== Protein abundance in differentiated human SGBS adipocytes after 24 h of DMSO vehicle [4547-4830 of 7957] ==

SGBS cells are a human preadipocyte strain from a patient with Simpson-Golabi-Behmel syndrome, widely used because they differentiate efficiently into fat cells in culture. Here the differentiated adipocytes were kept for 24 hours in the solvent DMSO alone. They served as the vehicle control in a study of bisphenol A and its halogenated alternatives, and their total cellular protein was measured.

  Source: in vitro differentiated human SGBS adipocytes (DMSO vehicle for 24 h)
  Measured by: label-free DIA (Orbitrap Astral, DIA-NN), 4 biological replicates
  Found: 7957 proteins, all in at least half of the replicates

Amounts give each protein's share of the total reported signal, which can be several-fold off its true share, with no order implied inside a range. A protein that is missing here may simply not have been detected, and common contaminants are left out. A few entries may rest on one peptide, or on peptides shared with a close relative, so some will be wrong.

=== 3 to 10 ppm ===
  Aladin (AAAS)
  Lysophosphatidic acid phosphatase type 6 (ACP6)
  Disintegrin and metalloproteinase domain-containing protein 10 (ADAM10)
  Adhesion G protein-coupled receptor E5 (ADGRE5)
  2-aminoethanethiol dioxygenase (ADO)
  Protein argonaute-1 (AGO1)
  1-acyl-sn-glycerol-3-phosphate acyltransferase alpha (AGPAT1)
  Adenylate kinase isoenzyme 5 (AK5)
  Adenylate kinase isoenzyme 6 (AK6)
  Alpha-1,2-mannosyltransferase ALG9 (ALG9)
  Anaphase-promoting complex subunit 7 (ANAPC7)
  Angiopoietin-related protein 4 (ANGPTL4)
  AP-3 complex subunit sigma-2 (AP3S2)
  Rho GTPase-activating protein 10 (ARHGAP10)
  Armadillo repeat-containing X-linked protein 1 (ARMCX1)
  Autophagy-related protein 101 (ATG101)
  Beta-1,4-galactosyltransferase 5 (B4GALT5)
  Beta-1,4-glucuronyltransferase 1 (B4GAT1)
  Bcl-2 homologous antagonist/killer (BAK1)
  Bcl-2-like protein 2 (BCL2L2)
  BRCA1-associated protein (BRAP)
  Bromodomain-containing protein 2 (BRD2)
  Seipin (BSCL2)
  BTB/POZ domain-containing protein 1 (BTBD1)
  Biotinidase (BTD)
  Glycoprotein-N-acetylgalactosamine 3-beta-galactosyltransferase 1 (C1GALT1)
  Complement C1q tumor necrosis factor-related protein 3 (C1QTNF3)
  Calmodulin-regulated spectrin-associated protein 1 (CAMSAP1)
  Coiled-coil domain-containing protein 127 (CCDC127)
  CD109 antigen (CD109)
  CD302 antigen (CD302)
  CD82 antigen (CD82)
  Cadherin-11 (CDH11)
  Cyclin-dependent kinase 16 (CDK16)
  Cyclin-dependent kinase 9 (CDK9)
  CAP-Gly domain-containing linker protein 2 (CLIP2)
  C-Maf-inducing protein (CMIP)
  Metal transporter CNNM3 (CNNM3)
  CCR4-NOT transcription complex subunit 7 (CNOT7)
  Cytochrome c oxidase assembly factor 5 (COA5)
  Cytochrome c oxidase assembly protein COX19 (COX19)
  Cytochrome c oxidase subunit 5A, mitochondrial (COX5A)
  Cleavage and polyadenylation specificity factor subunit 1 (CPSF1)
  Ceramide-1-phosphate transfer protein (CPTP)
  CTD nuclear envelope phosphatase 1 (CTDNEP1)
  Lysosomal membrane ascorbate-dependent ferrireductase CYB561A3 (CYB561A3)
  Cytochrome P450 1B1 (CYP1B1)
  CYFIP-related Rac1 interactor A (CYRIA)
  Diacylglycerol lipase-beta (DAGLB)
  Lariat debranching enzyme (DBR1)
  DDB1- and CUL4-associated factor 1 (DCAF1)
  DDB1- and CUL4-associated factor 7 (DCAF7)
  DCN1-like protein 3 (DCUN1D3)
  DCN1-like protein 4 (DCUN1D4)
  ATP-dependent RNA helicase DDX50 (DDX50)
  Sphingolipid delta(4)-desaturase DES1 (DEGS1)
  Putative ATP-dependent RNA helicase DHX57 (DHX57)
  Disks large-associated protein 4 (DLGAP4)
  Dystrophin (DMD)
  DnaJ homolog subfamily B member 2 (DNAJB2)
  DnaJ homolog subfamily C member 16 (DNAJC16)
  DnaJ homolog subfamily C member 2 (DNAJC2)
  Dedicator of cytokinesis protein 5 (DOCK5)
  Diphthine methyl ester synthase (DPH5)
  D-aminoacyl-tRNA deacylase 2 (DTD2)
  tRNA-dihydrouridine(47) synthase [NAD(P)(+)]-like (DUS3L)
  Protein ecdysoneless homolog (ECD)
  Endonuclease/exonuclease/phosphatase family domain-containing protein 1 (EEPD1)
  Ephrin-B1 (EFNB1)
  Embryonal Fyn-associated substrate (EFS)
  Eukaryotic translation initiation factor 4E type 2 (EIF4E2)
  Endosome/lysosome-associated apoptosis and autophagy regulator family member 2 (ELAPOR2)
  Elongin-A (ELOA)
  Elongator complex protein 3 (ELP3)
  GTPase Era, mitochondrial (ERAL1)
  Exosome complex component RRP4 (EXOSC2)
  Constitutive coactivator of peroxisome proliferator-activated receptor gamma (FAM120B)
  Protein FAM3A (FAM3A)
  Protein FAM50A (FAM50A)
  FYVE, RhoGEF and PH domain-containing protein 4 (FGD4)
  Polyphosphoinositide phosphatase (FIG4)
  Fibronectin type III domain-containing protein 3B (FNDC3B)
  Forkhead box protein K1 (FOXK1)
  GRB2-associated-binding protein 2 (GAB2)
  N-acetylgalactosamine kinase (GALK2)
  Glycosylated lysosomal membrane protein (GLMP)
  Glycolipid transfer protein (GLTP)
  Cytokine-like nuclear factor N-PAC (GLYR1)
  Guanine nucleotide-binding protein subunit alpha-12 (GNA12)
  Guanine nucleotide-binding protein G(I)/G(S)/G(O) subunit gamma-5 (GNG5)
  N-acetylglucosamine-1-phosphotransferase subunit gamma (GNPTG)
  Golgi SNAP receptor complex member 1 (GOSR1)
  Glutathione S-transferase A4 (GSTA4)
  General transcription factor 3C polypeptide 1 (GTF3C1)
  General transcription factor 3C polypeptide 5 (GTF3C5)
  Glucoside xylosyltransferase 1 (GXYLT1)
  Histone H2B type 2-F (H2BC18/H2BC9/H2BC5/…)
  HEAT repeat-containing protein 6 (HEATR6)
  11-beta-hydroxysteroid dehydrogenase type 2 (HSD11B2)
  Interferon-induced protein with tetratricopeptide repeats 3 (IFIT3)
  Phosphatidylinositide phosphatase SAC2 (INPP5F)
  Inositol hexakisphosphate kinase 1 (IP6K1)
  Interferon regulatory factor 3 (IRF3)
  Integrin beta-1-binding protein 1 (ITGB1BP1)
  Junctional adhesion molecule C (JAM3)
  Jupiter microtubule associated homolog 1 (JPT1)
  Protein JTB (JTB)
  Uncharacterized protein KIAA0408 (KIAA0408)
  Kinase D-interacting substrate of 220 kDa (KIDINS220)
  Kinesin-like protein KIF1C (KIF1C)
  Kinesin-like protein KIF7 (KIF7)
  KIF-binding protein (KIFBP)
  Kelch domain-containing protein 7A (KLHDC7A)
  Kynurenine--oxoglutarate transaminase 1 (KYAT1)
  Ribosomal biogenesis protein LAS1L (LAS1L)
  Lipoyl amidotransferase LIPT1, mitochondrial (LIPT1)
  Lipopolysaccharide-induced tumor necrosis factor-alpha factor (LITAF)
  Acyl-CoA:lysophosphatidylglycerol acyltransferase 1 (LPGAT1)
  DISP complex protein LRCH3 (LRCH3)
  Cell growth-regulating nucleolar protein (LYAR)
  Leucine zipper transcription factor-like protein 1 (LZTFL1)
  ADP-ribose glycohydrolase MACROD2 (MACROD2)
  Mitogen-activated protein kinase kinase kinase 6 (MAP3K6)
  Calcium uniporter regulatory subunit MCUb, mitochondrial (MCUB)
  N(6)-adenosine-methyltransferase catalytic subunit METTL3 (METTL3)
  Microfibril-associated glycoprotein 3 (MFAP3)
  Alpha-1,3-mannosyl-glycoprotein 2-beta-N-acetylglucosaminyltransferase (MGAT1)
  Mitochondrial genome maintenance exonuclease 1 (MGME1)
  Ubiquitin carboxyl-terminal hydrolase MINDY-1 (MINDY1)
  Ubiquitin carboxyl-terminal hydrolase MINDY-3 (MINDY3)
  Microphthalmia-associated transcription factor (MITF)
  Target of rapamycin complex subunit LST8 (MLST8)
  Max-like protein X (MLX)
  MOB kinase activator 2 (MOB2)
  Molybdenum cofactor sulfurase (MOCOS)
  Mpv17-like protein 2 (MPV17L2)
  Large ribosomal subunit protein bL12m (MRPL12)
  DNA mismatch repair protein Msh2 (MSH2)
  Metastasis-associated protein MTA2 (MTA2)
  Mitochondrial ribosome-associated GTPase 2 (MTG2)
  Phosphatidylinositol-3-phosphate phosphatase MTMR1 (MTMR1)
  Phosphatidylinositol-3,5-bisphosphate 3-phosphatase MTMR14 (MTMR14)
  Phosphatidylinositol-3,5-bisphosphate 3-phosphatase MTMR6 (MTMR6)
  Myosin-11 (MYH11)
  RNA cytidine acetyltransferase (NAT10)
  Neurocalcin-delta (NCALD)
  Nuclear receptor coactivator 5 (NCOA5)
  Complex I intermediate-associated protein 30, mitochondrial (NDUFAF1)
  Serine/threonine-protein kinase Nek6 (NEK6)
  Nuclear factor 1 X-type (NFIX)
  60S ribosome subunit biogenesis protein NIP7 homolog (NIP7)
  Glycylpeptide N-tetradecanoyltransferase 2 (NMT2)
  Nucleolar complex protein 3 homolog (NOC3L)
  H/ACA ribonucleoprotein complex subunit 3 (NOP10)
  Nitric oxide synthase-interacting protein (NOSIP)
  7-methylguanosine phosphate-specific 5'-nucleotidase (NT5C3B)
  NudC domain-containing protein 1 (NUDCD1)
  Peroxisomal coenzyme A diphosphatase NUDT7 (NUDT7)
  Nucleoporin NUP35 (NUP35)
  Nucleoredoxin (NXN)
  2-oxoglutarate and iron-dependent oxygenase domain-containing protein 3 (OGFOD3)
  Olfactomedin-like protein 3 (OLFML3)
  Oxidation resistance protein 1 (OXR1)
  Peptidyl-glycine alpha-amidating monooxygenase (PAM)
  Poly(ADP-ribose) glycohydrolase (PARG)
  Protein PBDC1 (PBDC1)
  Pterin-4-alpha-carbinolamine dehydratase (PCBD1)
  Procollagen C-endopeptidase enhancer 1 (PCOLCE)
  Prenylcysteine oxidase 1-like (PCYOX1L)
  Protein RRP5 homolog (PDCD11)
  Sister chromatid cohesion protein PDS5 homolog A (PDS5A)
  Sister chromatid cohesion protein PDS5 homolog B (PDS5B)
  Plasmanylethanolamine desaturase 1 (PEDS1)
  Phosphatase and actin regulator 2 (PHACTR2)
  PHD finger-like domain-containing protein 5A (PHF5A)
  1-phosphatidylinositol 3-phosphate 5-kinase (PIKFYVE)
  Phosphatidylinositol 5-phosphate 4-kinase type-2 gamma (PIP4K2C)
  Phosphatidylserine decarboxylase proenzyme, mitochondrial (PISD)
  Inactive phospholipase C-like protein 2 (PLCL2)
  Pleckstrin homology domain-containing family F member 2 (PLEKHF2)
  Plexin-A3 (PLXNA3)
  Polymerase delta-interacting protein 3 (POLDIP3)
  Nuclear envelope pore membrane protein POM 121 (POM121)
  Protein O-mannosyl-transferase 1 (POMT1)
  Serine/threonine-protein phosphatase 2A 65 kDa regulatory subunit A beta isoform (PPP2R1B)
  Serine/threonine-protein phosphatase 2A 56 kDa regulatory subunit beta isoform (PPP2R5B)
  Polyglutamine-binding protein 1 (PQBP1)
  Transcriptional regulator QRICH1 (QRICH1)
  Ras-related protein Rab-3A (RAB3A)
  Ran-binding protein 3 (RANBP3)
  Ras GTPase-activating protein 3 (RASA3)
  RNA-binding protein 15 (RBM15)
  RNA-binding protein 33 (RBM33)
  RNA-binding protein 8A (RBM8A)
  Rabenosyn-5 (RBSN)
  Reticulocalbin-2 (RCN2)
  RELT-like protein 1 (RELL1)
  Reticulophagy regulator 1 (RETREG1)
  Rhomboid-related protein 4 (RHBDD1)
  Rho-related BTB domain-containing protein 3 (RHOBTB3)
  RILP-like protein 1 (RILPL1)
  Ribosomal protein S6 kinase alpha-4 (RPS6KA4)
  RRP12-like protein (RRP12)
  Ribosomal RNA processing protein 1 homolog B (RRP1B)
  U3 small nucleolar RNA-interacting protein 2 (RRP9)
  RWD domain-containing protein 4 (RWDD4)
  Thialysine N-epsilon-acetyltransferase (SAT2)
  Protein SCAI (SCAI)
  Succinate dehydrogenase assembly factor 4, mitochondrial (SDHAF4)
  Protein transport protein Sec23B (SEC23B)
  Protein adenylyltransferase SelO, mitochondrial (SELENOO)
  Semaphorin-3G (SEMA3G)
  Sentrin-specific protease 3 (SENP3)
  Selenide, water dikinase 2 (SEPHS2)
  Protein SERAC1 (SERAC1)
  Histone-lysine N-methyltransferase SETD7 (SETD7)
  Vesicle transport protein SFT2B (SFT2D2)
  SH2 domain-containing protein 4A (SH2D4A)
  Tyrosine-protein phosphatase non-receptor type substrate 1 (SIRPA)
  SLAIN motif-containing protein 2 (SLAIN2)
  Solute carrier family 12 member 9 (SLC12A9)
  Mitochondrial coenzyme A transporter SLC25A42 (SLC25A42)
  Solute carrier family 2, facilitated glucose transporter member 1 (SLC2A1)
  Metal cation symporter ZIP14 (SLC39A14)
  Solute carrier family 41 member 1 (SLC41A1)
  Kanadaptin (SLC4A1AP)
  Sodium/myo-inositol cotransporter (SLC5A3)
  Spastin (SPAST)
  Cytospin-B (SPECC1)
  Signal peptide peptidase-like 2B (SPPL2B)
  SRC kinase signaling inhibitor 1 (SRCIN1)
  CMP-N-acetylneuraminate-beta-galactosamide-alpha-2,3-sialyltransferase 4 (ST3GAL4)
  Signal transducing adapter molecule 1 (STAM)
  Double-stranded RNA-binding protein Staufen homolog 2 (STAU2)
  Stimulator of interferon genes protein (STING1)
  Syntaxin-17 (STX17)
  Protein SYS1 homolog (SYS1)
  Transmembrane anterior posterior transformation protein 1 homolog (TAPT1)
  Protein TASOR (TASOR)
  Transcription elongation factor, mitochondrial (TEFM)
  Telomeric repeat-binding factor 2-interacting protein 1 (TERF2IP)
  Probable tRNA(His) guanylyltransferase (THG1L)
  THO complex subunit 3 (THOC3)
  Tight junction-associated protein 1 (TJAP1)
  Protein TMED8 (TMED8)
  Transmembrane protein 104 (TMEM104)
  Transmembrane protein 223 (TMEM223)
  Trimeric intracellular cation channel type B (TMEM38B)
  Transmembrane protein 65 (TMEM65)
  Transmembrane protein with metallophosphoesterase domain (TMPPE)
  Torsin-3A (TOR3A)
  Telomerase RNA component interacting RNase (TRIR)
  tRNA (guanine(10)-N(2))-methyltransferase TRMT11 (TRMT11)
  tRNA (adenine(58)-N(1))-methyltransferase, mitochondrial (TRMT61B)
  Short transient receptor potential channel 4-associated protein (TRPC4AP)
  Pseudouridylate synthase TRUB1 (TRUB1)
  Hamartin (TSC1)
  Tsukushi (TSKU)
  Tetratricopeptide repeat protein 27 (TTC27)
  Terminal uridylyltransferase 7 (TUT7)
  Thioredoxin domain-containing protein 16 (TXNDC16)
  Peroxisomal leader peptide-processing protease (TYSND1)
  Ubiquitin-conjugating enzyme E2 Q1 (UBE2Q1)
  Protein unc-119 homolog B (UNC119B)
  Ubiquinol-cytochrome-c reductase complex assembly factor 3 (UQCC3)
  Ubiquitin carboxyl-terminal hydrolase 11 (USP11)
  Ubiquitin carboxyl-terminal hydrolase 46 (USP46)
  Ubiquitin carboxyl-terminal hydrolase 53 (USP53)
  Protein UXT (UXT)
  Valine--tRNA ligase, mitochondrial (VARS2)
  Synaptic vesicle membrane protein VAT-1 homolog-like (VAT1L)
  Vezatin (VEZT)
  WW domain-binding protein 11 (WBP11)
  WD repeat-containing protein 44 (WDR44)
  tRNA (34-2'-O)-methyltransferase regulator WDR6 (WDR6)
  WD repeat-containing protein 74 (WDR74)
  WAS/WASL-interacting protein family member 1 (WIPF1)
  Exportin-5 (XPO5)
  Xylosyltransferase 1 (XYLT1)
  Transcriptional coactivator YAP1 (YAP1)
  YLP motif-containing protein 1 (YLPM1)
  YTH domain-containing family protein 2 (YTHDF2)
  Palmitoyltransferase ZDHHC17 (ZDHHC17)
  Zinc finger protein 330 (ZNF330)